# Rattus norvegicus Man2b1 (Alpha-mannosidase)

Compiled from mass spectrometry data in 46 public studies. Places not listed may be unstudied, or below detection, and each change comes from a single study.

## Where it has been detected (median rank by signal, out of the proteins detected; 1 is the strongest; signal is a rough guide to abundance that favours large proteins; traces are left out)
R28 cells  no. 200 of 4200 (1 study)
Sertoli cells  no. 480 of 4400 (1 study)
INS-1 cells  no. 630 of 5000 (1 study)
intestinal fluid  no. 260 of 480 (1 study)
oligodendrocyte precursor cells  no. 940 of 3400 (1 study)
submandibular gland  no. 1100 of 4700 (1 study)
RCS cells  no. 950 of 3400 (1 study)
cultured neuronal cells  no. 1400 of 6300 (1 study)
bone marrow mesenchymal stromal cells  no. 1500 of 7300 (1 study)
urine  no. 810 of 1900 (1 study)
INS-1E cells  no. 1500 of 6300 (2 studies, 1400 to 1600)
atrial cardiomyocytes  no. 1300 of 4400 (1 study)
prostate  no. 1200 of 3900 (1 study)
kidney tubules  no. 1500 of 5900 (1 study)
biotube graft  no. 820 of 1600 (1 study)
kidney  no. 1800 of 7300 (3 studies, 750 to 2000)
ovary  no. 1000 of 2400 (1 study)
bronchoalveolar lavage fluid  no. 700 of 1100 (1 study)
cardiomyocyte-neuron co-culture  no. 1100 of 2500 (1 study)
PC12 cells  no. 1300 of 3700 (2 studies, 520 to 2100)
heart primordium  no. 2000 of 7200 (1 study)
lung  no. 2200 of 7600 (2 studies, 1800 to 2700)
cardiomyocytes  no. 1800 of 4700 (2 studies, 1500 to 2100)
liver  no. 1600 of 3700 (7 studies, 1300 to 2200)
NR8383 cells  no. 2200 of 6000 (1 study)
glomerulus  no. 2300 of 6200 (1 study)
primitive heart tube  no. 2600 of 7100 (1 study)
neurointermediate lobe of pituitary  no. 2800 of 7400 (2 studies, 2800 to 2900)
spinal cord  no. 3000 of 7100 (1 study)
heart  no. 3000 of 6500 (2 studies, 2800 to 3200)
thymus  no. 2400 of 3800 (1 study)
astrocytes  no. 2400 of 3700 (1 study)
spermatocytes  no. 2600 of 4300 (1 study)
spermatids  no. 2600 of 4200 (1 study)
testis  no. 3300 of 5600 (1 study)
trigeminal ganglion  no. 3200 of 4800 (1 study)
hippocampus  no. 4800 of 8900 (2 studies, 4000 to 5600)

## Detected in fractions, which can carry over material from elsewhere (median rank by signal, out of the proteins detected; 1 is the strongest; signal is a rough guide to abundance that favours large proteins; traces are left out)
INS-1E cells, membranes  no. 770 of 9300 (1 study)
cultured neuronal cells, culture medium  no. 480 of 2900 (1 study)
L6 myoblasts, membranes  no. 1300 of 6200 (1 study)
INS-1E cells, nucleus  no. 2500 of 9300 (1 study)

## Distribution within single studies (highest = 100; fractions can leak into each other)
kidney 100, lung 49, testis 38, skeletal muscle 30
microvascular fragment spheroids 100, tumor cell spheroids 54, angiotumoroids 37
fractions of INS-1E cells: membranes 100, whole 45, nucleus 25, cytoplasm 3

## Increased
NHE6 knockout vs wild type [hippocampus of 8.5-month-old male rats]: 1.4× (n=7)
3 days of differentiation vs undifferentiated myoblasts [membrane-enriched fraction of rat L6 myoblast cell line differentiated into myotubes]: 1.9× (n=3)
7-day myotubes vs undifferentiated myoblasts [membrane-enriched fraction of rat L6 myoblast cell line differentiated into myotubes]: 2.4× (n=3)
Torin1 vs untreated, Fam134a knockout [rat RCS chondrosarcoma cells]: 1.6× (n=4)

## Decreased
angiotumoroid (tumor cells plus microvascular fragments) vs microvascular fragment spheroid [angiotumoroids of primary rat breast tumor cells co-cultured with adipose-derived microvascular fragments in low-attachment culture vs spheroids of rat adipose-derived microvascular fragments grown in low-attachment culture]: 2.7× (n=4)

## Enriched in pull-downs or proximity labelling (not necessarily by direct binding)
UV crosslinking vs no UV, after pacSph labelling [streptavidin pull-downs of pacSph-labelled sphingolipid-protein complexes from Sgpl1-knockout rat Ins1E cells]: 7.4× (n=4, technical repeats)

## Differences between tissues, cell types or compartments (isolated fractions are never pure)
cytoplasm vs total lysate [Rattus norvegicus INS-1E cells]: 18× lower (n=3)
membrane fraction vs total lysate [Rattus norvegicus INS-1E cells]: 1.8× higher (n=3)
nucleus vs total lysate [Rattus norvegicus INS-1E cells]: 1.9× lower (n=3)
lung vs kidney [Rattus norvegicus]: 2.2× lower (n=4)
leg muscle vs kidney [Rattus norvegicus]: 3.1× lower (n=4)
testis vs kidney [Rattus norvegicus]: 2.5× lower (n=4)